## Glycine max LOC100802224, Clathrin heavy chain

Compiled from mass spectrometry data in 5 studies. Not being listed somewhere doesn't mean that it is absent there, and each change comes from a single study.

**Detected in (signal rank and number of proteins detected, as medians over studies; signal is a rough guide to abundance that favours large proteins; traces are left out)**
root — rank 350 of 5500 (1 study)
radicle — rank 720 of 3100 (1 study)
leaf — rank 1300 of 4500 (2 studies)
seed — rank 1800 of 3500 (1 study)